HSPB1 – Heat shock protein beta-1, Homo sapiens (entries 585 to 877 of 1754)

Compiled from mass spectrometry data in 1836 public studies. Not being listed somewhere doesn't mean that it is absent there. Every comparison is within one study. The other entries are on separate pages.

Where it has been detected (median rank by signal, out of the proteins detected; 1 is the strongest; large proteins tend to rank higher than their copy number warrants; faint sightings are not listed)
- hESC-derived organoids | #340 of 7200 (1 study)
- Huh7 cells (Homo sapiens with Severe acute respiratory syndrome coronavirus 2) | #310 of 5900 (2 studies, 240 to 390)
- tumor-associated macrophages | #280 of 4700 (2 studies, 180 to 380)
- kidney stone | #82 of 400 (1 study)
- SIG-M5 cells | #310 of 5800 (1 study)
- mature monocyte-derived dendritic cells (Homo sapiens with human herpesvirus 2) | #260 of 3800 (1 study)
- LS180 cells | #430 of 11000 (1 study)
- hepatocytes | #250 of 3500 (7 studies, 170 to 290)
- uterosacral ligament | #120 of 870 (1 study)
- Ishikawa cells | #310 of 5400 (2 studies, 29 to 590)
- outer annulus fibrosus | #160 of 1500 (1 study)
- 2102Ep cells | #240 of 3200 (1 study)
- medulloblastoma tumor | #390 of 8300 (1 study)
- astrocytes (Homo sapiens with Severe acute respiratory syndrome coronavirus 2) | #320 of 5600 (1 study)
- hippocampus | #280 of 4100 (4 studies, 170 to 320)
- endothelial cells | #220 of 2700 (2 studies, 120 to 330)
- mature monocyte-derived dendritic cells (Homo sapiens with human herpesvirus 1) | #270 of 3800 (1 study)
- Purkinje cells | #260 of 3400 (1 study)
- Huh7 xenograft tumor (Homo sapiens with Mus musculus) | #290 of 4400 (1 study)
- C-28/I2 cells | #270 of 3800 (1 study)
- nasal mucosa | #220 of 2400 (2 studies, 120 to 320)
- colon organoids | #260 of 3300 (3 studies, 60 to 320)
- SNU-423 cells | #360 of 6600 (1 study)
- A375 cells | #340 of 5600 (16 studies, middle half 230 to 630)
- Merkel cell carcinoma xenograft tumor (Homo sapiens with Mus musculus) | #470 of 11000 (1 study)
- bladder cancer cell lines | #320 of 4900 (1 study)
- LPS141 cells | #380 of 6600 (1 study)
- breast lobules | #140 of 900 (1 study)
- ChiPS4 cells | #290 of 3900 (1 study)
- BLM cells | #420 of 7700 (1 study)
- GP2d cells | #370 of 6200 (1 study)
- monocyte-derived macrophages | #290 of 3900 (10 studies, middle half 270 to 340)
- ovarian clear cell carcinoma cells | #370 of 6100 (1 study)
- hCMEC/D3 cells | #350 of 5500 (2 studies, 60 to 650)
- MDA-MB-435 cells | #220 of 2000 (1 study)
- 143B cells | #330 of 4500 (1 study)
- skeletal muscle myotubes | #280 of 3400 (2 studies, 16 to 550)
- olfactory bulb | #270 of 3000 (2 studies, 180 to 360)
- OCI-AML3 cells | #320 of 4300 (3 studies, 220 to 910)
- cerebellar white matter | #150 of 890 (1 study)
- MUTZ-3 cells | #320 of 4200 (1 study)
- Ramos cells | #330 of 4500 (5 studies, 250 to 1100)
- RD cells | #430 of 7700 (2 studies, 120 to 750)
- telencephalic organoids | #380 of 5900 (1 study)
- differentiated SH-SY5Y cells | #180 of 1300 (1 study)
- entorhinal cortex | #340 of 4800 (1 study)
- HCCLM3 cells | #380 of 5800 (1 study)
- reticulocytes | #170 of 1200 (1 study)
- SK-MEL-2 cells | #410 of 6600 (1 study)
- SiHa cells | #190 of 1400 (1 study)
- CA1 region of hippocampus | #370 of 5300 (1 study)
- articular cartilage | #130 of 630 (3 studies, 82 to 500)
- KYSE-270 cells | #470 of 8300 (1 study)
- white matter | #230 of 2000 (6 studies, 110 to 1200)
- terminal ileum | #200 of 1500 (1 study)
- breast cell lines | #250 of 2300 (1 study)
- internal thoracic artery endothelial cells | #280 of 3000 (1 study)
- lung fibroblasts on scaffold | #100 of 390 (1 study)
- thymus | #290 of 3100 (1 study)
- skin mast cells | #280 of 2900 (1 study)
- HFE145 cells | #260 of 2400 (1 study)
- skin epidermis | #81 of 240 (1 study)
- temporal cortex | #370 of 4800 (2 studies, 320 to 420)
- RD cells (Homo sapiens with Enterovirus A71) | #270 of 2600 (1 study)
- cortex-derived Silk-Ovarioids | #130 of 580 (1 study)
- LN-229 cells | #230 of 2000 (2 studies, 100 to 360)
- H1688 cells | #250 of 2200 (1 study)
- prostate tumor xenograft | #210 of 1500 (1 study)
- saliva | #120 of 530 (16 studies, middle half 84 to 190)
- VM-Cub-1 cells | #260 of 2400 (1 study)
- medulloblastoma | #470 of 7700 (2 studies, 370 to 570)
- NCI-H292 cells | #240 of 2000 (1 study)
- PL-21 cells | #410 of 5700 (1 study)
- colorectal adenoma | #390 of 5200 (2 studies, 270 to 520)
- tumor pericytes | #410 of 5600 (1 study)
- cerebellar cortex | #160 of 790 (1 study)
- UM-UC-3 cells | #360 of 4100 (2 studies, 260 to 460)
- adipose tissue mast cells | #310 of 3000 (1 study)
- 1BR3-hTERT cells | #480 of 7400 (1 study)
- medulla-derived Silk-Ovarioids | #140 of 580 (1 study)
- SEM cells | #510 of 8100 (1 study)
- SW620 cells | #400 of 5000 (6 studies, 100 to 1400)
- urothelial tumor cells | #350 of 3700 (1 study)
- imBMEP-A cells | #340 of 3500 (1 study)
- PLB-985 cells | #440 of 5900 (1 study)
- SK-N-BE(2) cells (Homo sapiens with Human alphaherpesvirus 3) | #430 of 5600 (1 study)
- bone marrow reticulocytes | #240 of 1700 (1 study)
- urothelial tumoroids | #360 of 3800 (1 study)
- bronchoalveolar lavage fluid | #250 of 1800 (5 studies, 53 to 390)
- sputum | #180 of 960 (5 studies, 52 to 330)
- A549 cells (Homo sapiens with Human adenovirus C serotype 5) | #440 of 5600 (1 study)
- intestinal organoid monolayers (Homo sapiens with microbial community) | #470 of 6300 (1 study)
- trophoblast stem cells | #420 of 5200 (2 studies, 390 to 460)
- LN-18 cells | #280 of 2300 (1 study)
- SW480 and SW620 cells | #360 of 3700 (1 study)
- amniotic fluid cells | #250 of 1800 (3 studies, 25 to 430)
- spinal cord | #170 of 820 (1 study)
- SKOV3-IP1 cells | #480 of 6300 (1 study)
- astrocytes (Homo sapiens with Human immunodeficiency virus 1 with Severe acute respiratory syndrome coronavirus 2) | #450 of 5600 (1 study)
- 3D bone model | #360 of 3300 (1 study)
- renal proximal tubular epithelial cells | #530 of 7500 (1 study)
- A549-ACE2 cells (Homo sapiens with Severe acute respiratory syndrome coronavirus 2) | #470 of 5700 (3 studies, 68 to 940)
- WM-266-4 cells | #310 of 2500 (1 study)
- breast milk | #100 of 270 (2 studies, 50 to 160)
- peritoneum | #110 of 320 (1 study)
- jaw bone | #87 of 190 (1 study)
- dentate gyrus | #450 of 4900 (1 study)
- pleura | #480 of 5500 (1 study)
- OE19 cells | #370 of 3200 (1 study)
- A549-ACE2 cells | #490 of 5700 (3 studies, 80 to 920)
- brainstem | #420 of 4000 (1 study)
- substantia nigra | #380 of 3200 (4 studies, 230 to 740)
- iPSC-derived midbrain dopaminergic neurons | #550 of 6800 (2 studies, 270 to 830)
- SCaBER cells | #490 of 5400 (1 study)
- diffuse intrinsic pontine glioma cells | #350 of 2600 (1 study)
- palmar fascia | #88 of 160 (1 study)
- osteosarcoma cells | #590 of 7100 (1 study)
- SW48 cells | #410 of 3400 (1 study)
- meningioma | #230 of 1100 (3 studies, 49 to 270)
- renal proximal tubular epithelial cells (Homo sapiens with BK polyomavirus) | #610 of 7500 (1 study)
- CFPAC-1 cells | #330 of 2200 (2 studies, 290 to 380)
- AML cells | #550 of 6000 (3 studies, 400 to 700)
- giant cell tumor of bone cells | #600 of 7000 (1 study)
- cartilage | #180 of 620 (1 study)
- OV81.2 cells | #610 of 7200 (1 study)
- cortical organoids | #500 of 4800 (5 studies, 220 to 1100)
- triple-negative breast cancer cells | #350 of 2300 (1 study)
- podocytes | #380 of 2700 (2 studies, 66 to 690)
- kidney perfusate | #130 of 310 (1 study)
- CHP-212 cells | #320 of 1900 (1 study)
- A549 cells (Homo sapiens with Simian adenovirus Y25 with Severe acute respiratory syndrome coronavirus 2) | #600 of 6400 (1 study)
- NCI-H929 cells | #690 of 8500 (1 study)
- C1R cells | #350 of 2200 (1 study)
- pancreatic cancer cells | #600 of 6300 (3 studies, 45 to 1800)
- JHOC-5 cells | #630 of 6900 (2 studies, 370 to 880)
- H1944 cells | #390 of 2700 (1 study)
- ileum | #450 of 3500 (1 study)
- Calu-3 cells (Homo sapiens with Severe acute respiratory syndrome coronavirus 2) | #660 of 7400 (4 studies, 350 to 980)
- HLE-B3 cells | #530 of 4600 (1 study)
- testis | #500 of 3900 (2 studies, 410 to 590)
- N/TERT-1 keratinocytes | #680 of 6900 (1 study)
- SET-2 cells | #630 of 5900 (1 study)
- peripheral blood mononuclear cells | #640 of 5900 (5 studies, 170 to 1800)
- macrophages | #500 of 3600 (2 studies, 480 to 520)
- H1792 cells | #450 of 2900 (1 study)
- NALM-6 cells | #760 of 8100 (1 study)
- naive pluripotent stem cells | #570 of 4300 (1 study)
- iPSC-derived dopaminergic neurons | #820 of 8800 (1 study)
- JeKo-1 cells | #650 of 5500 (1 study)
- IMR-32 cells | #490 of 3200 (1 study)
- sweat | #270 of 920 (2 studies, 260 to 270)
- intervertebral disc | #330 of 1400 (1 study)
- ME-1 cells | #680 of 5800 (1 study)
- HFFF2 cells (Homo sapiens with Human betaherpesvirus 5) | #740 of 6800 (1 study)
- mural thrombus | #370 of 1700 (1 study)
- myospheres | #440 of 2500 (1 study)
- A549-hACE2 cells | #760 of 6700 (1 study)
- neuroblastoma cells | #480 of 2700 (2 studies, 410 to 550)
- ileal surface epithelium | #300 of 1100 (1 study)
- inner annulus fibrosus | #290 of 970 (1 study)
- MKL-1 cells (Homo sapiens with Merkel cell polyomavirus) | #590 of 3900 (1 study)
- 3D intestinal model | #310 of 1100 (1 study)
- urine | #330 of 1200 (10 studies, middle half 160 to 440)
- premotor cortex | #570 of 3700 (1 study)
- cultured adipocytes | #730 of 6000 (1 study)
- SupT1 cells | #460 of 2300 (1 study)
- iPSC-derived podocytes | #560 of 3400 (1 study)
- brain capillary | #190 of 390 (1 study)
- Mast97 cells | #920 of 8700 (1 study)
- HFF cells infected with parasites (Toxoplasma gondii with Homo sapiens) | #620 of 4000 (1 study)
- surgical drain fluid | #410 of 1700 (1 study)
- cerebral cortex | #680 of 4600 (6 studies, 230 to 1300)
- frontal cortex | #600 of 3500 (6 studies, 170 to 770)
- intestinal epithelial cell monolayers | #750 of 5500 (1 study)
- NP/inner annulus fibrosus | #320 of 990 (1 study)
- MelJuSo cells | #720 of 5000 (2 studies, 85 to 1400)
- Calu-3 cells | #880 of 7400 (2 studies, 340 to 1400)
- A549-hACE2 cells (Homo sapiens with Severe acute respiratory syndrome coronavirus 2) | #850 of 6700 (1 study)
- cultured breast cell line | #860 of 6900 (1 study)
- CD34+ bone marrow cells | #660 of 4100 (1 study)
- embryonic stem cells | #860 of 6900 (5 studies, 280 to 2200)
- thrombus | #440 of 1800 (2 studies, 90 to 780)
- cerebellum | #650 of 3700 (5 studies, 200 to 740)
- nucleus pulposus | #310 of 830 (1 study)
- differentiated neural progenitor cells | #830 of 5900 (1 study)
- bone marrow | #670 of 3800 (2 studies, 600 to 740)
- LGG275 astrocytoma cells | #790 of 5300 (1 study)
- leukocytes | #320 of 880 (1 study)
- arterial media | #280 of 670 (1 study)
- jejunal enterocytes | #870 of 6200 (1 study)
- embryo | #380 of 1200 (1 study)
- blood serum | #280 of 630 (3 studies, 270 to 630)
- glioblastoma stem cells | #610 of 2900 (2 studies, 270 to 950)
- H9 embryonic stem cells | #770 of 4600 (1 study)
- MKN45 cells | #560 of 2400 (1 study)
- RERF-LC-KJ cells | #660 of 3300 (1 study)
- HEK293T cells (Homo sapiens with Human immunodeficiency virus 2) | #330 of 820 (1 study)
- induced hepatocytes | #880 of 5900 (1 study)
- MKN cells | #550 of 2200 (1 study)
- retina | #750 of 4100 (2 studies, 350 to 1100)
- bile | #530 of 2000 (2 studies, 430 to 630)
- iPSC-derived cardiomyocyte differentiation culture | #780 of 4400 (1 study)
- cortical plate | #600 of 2600 (1 study)
- double-positive cells | #900 of 5800 (1 study)
- bone marrow leukemic blasts | #560 of 2200 (1 study)
- LS174T cells | #830 of 4700 (2 studies, 390 to 1300)
- pluripotent stem cell-derived neurons | #770 of 4100 (1 study)
- HepG2 cells | #930 of 6000 (20 studies, middle half 530 to 1300)
- blood plasma | #380 of 1000 (3 studies, 190 to 420)
- red blood cells | #280 of 520 (6 studies, 170 to 420)
- pluripotent stem cells | #910 of 5600 (1 study)
- HUVEC-CS cells | #930 of 5900 (1 study)
- meninges | #640 of 2800 (2 studies, 98 to 1200)
- skin-derived mast cells | #780 of 4100 (1 study)
- BE(2)-C cells | #900 of 5400 (2 studies, 560 to 1300)
- vitreous humor | #300 of 600 (4 studies, 220 to 450)
- leukemic stem/progenitor cells | #1100 of 7800 (1 study)
- transplanted colon organoids | #870 of 4700 (1 study)
- NB4 cells | #890 of 4900 (2 studies, 300 to 1500)
- HEK293T cells | #930 of 5200 (37 studies, middle half 670 to 1800)
- KARPAS-45 cells | #750 of 3400 (1 study)
- cervical squamous cell carcinoma cells | #1000 of 6300 (1 study)
- brain parenchyma | #310 of 570 (1 study)
- SW1463 cells | #1300 of 8600 (1 study)
- SK-MEL-28 cells | #1200 of 7000 (2 studies, 720 to 1600)
- umbilical cord blood | #650 of 2200 (1 study)
- intervertebral disc (Homo sapiens with Mycobacterium tuberculosis) | #520 of 1400 (1 study)
- aqueous humor | #380 of 740 (6 studies, 140 to 810)
- fibroblasts (Homo sapiens with Human betaherpesvirus 5) | #1200 of 6900 (1 study)
- HSC-6 cells | #820 of 3200 (1 study)
- KM12C cells | #1200 of 6800 (1 study)
- lymphoblastoid cells | #870 of 3600 (2 studies, 630 to 1100)
- bone marrow plasma cells | #1000 of 4900 (2 studies, 350 to 1700)
- embryoid bodies | #1000 of 4700 (1 study)
- striatum | #420 of 840 (1 study)
- induced pluripotent stem cells | #1200 of 7300 (19 studies, middle half 610 to 1700)
- naive B cells | #840 of 3300 (2 studies, 560 to 1100)
- Caco-2 cells | #990 of 4500 (5 studies, 390 to 2800)
- midbrain organoids | #980 of 4400 (2 studies, 940 to 1000)
- KCNR cells | #1400 of 8700 (1 study)
- SNU-C5 cells (Homo sapiens with Escherichia coli) | #1400 of 9100 (1 study)
- Caco-2 cells (Homo sapiens with Severe acute respiratory syndrome coronavirus 2) | #1100 of 5100 (4 studies, 580 to 2900)
- peripheral blood leukemia cells | #1200 of 5600 (3 studies, 900 to 1300)
- KM12SM cells | #1300 of 6700 (1 study)
- UT-7 cells | #1200 of 5900 (1 study)
- BT12 cells | #770 of 2400 (1 study)
- PeTa cells | #960 of 3700 (1 study)
- subplate | #460 of 830 (1 study)
- neural progenitor cells | #1000 of 4000 (6 studies, 180 to 3000)
- iPS cells | #940 of 3400 (5 studies, 410 to 1100)
- induced neurons | #1300 of 6700 (4 studies, 710 to 3900)
- PEO1 cells | #1300 of 6300 (1 study)
- dorsolateral prefrontal cortex | #880 of 2800 (1 study)
- neurons | #1300 of 5800 (1 study)
- acute myeloid leukemia cells | #1100 of 4300 (1 study)
- MDA-MB-231-LM2 cells | #1200 of 5600 (1 study)
- SNU-C5 cells | #1500 of 8000 (1 study)
- HBLAK cells | #820 of 2400 (1 study)
- stem cell-derived cerebral organoids | #1300 of 5600 (1 study)
- follicular fluid | #530 of 980 (1 study)
- chronic lymphocytic leukemia cells | #1100 of 3800 (3 studies, 920 to 1400)
- stem cell-derived islets | #1200 of 4700 (1 study)
- PSN1 cells | #1600 of 8900 (1 study)
- HepAD38 cells | #1200 of 4400 (1 study)
- proximal tubular epithelial cells | #1400 of 6400 (1 study)
- B cells | #870 of 2400 (2 studies, 760 to 970)
- cerebrospinal fluid | #570 of 1000 (3 studies, 490 to 760)
- iPSC-derived midbrain progenitor cells | #1500 of 6700 (1 study)
- hippocampal graft (Homo sapiens with Mus musculus) | #1600 of 7600 (1 study)
- prefrontal cortex | #750 of 1600 (3 studies, 320 to 1000)
- peripheral blood leukocytes | #1200 of 4100 (1 study)
- OCI cells | #1000 of 2900 (1 study)
- SU.86.86 cells | #1700 of 7900 (1 study)
- KM12L4a cells | #1400 of 5600 (1 study)
- KBM-7 cells | #1700 of 7500 (1 study)
- HL-60 cells | #1500 of 5600 (2 studies, 1100 to 1900)
- pheochromocytoma cells | #1200 of 3600 (1 study)
- HEK293T cells (Homo sapiens with Human immunodeficiency virus 1) | #550 of 800 (1 study)
- drain fluid | #750 of 1500 (1 study)
- intermediate monocytes | #1300 of 4100 (1 study)
- peripheral blood AML blasts | #1500 of 5500 (1 study)
- 3D intestinal model (Homo sapiens with Entamoeba histolytica) | #700 of 1200 (1 study)
- SD-1 cells | #1500 of 5700 (1 study)
- NCM460 cells | #740 of 1300 (1 study)
- iPSC-derived neurons | #1700 of 6800 (6 studies, 630 to 5000)
- CD8+ T cells | #1100 of 2600 (3 studies, 690 to 1800)
- gingival epithelial cells | #720 of 1100 (1 study)
- 293T cells (Homo sapiens with Severe acute respiratory syndrome coronavirus 2) | #1900 of 7600 (1 study)
- blood | #1000 of 2200 (2 studies, 480 to 1500)
- AML blasts | #1700 of 5800 (2 studies, 1600 to 1800)
- MM.1S cells | #1700 of 5900 (5 studies, 79 to 3400)
- HEK293 cells | #1700 of 5500 (35 studies, middle half 960 to 2500)
- MAST109 cells | #2200 of 8700 (1 study)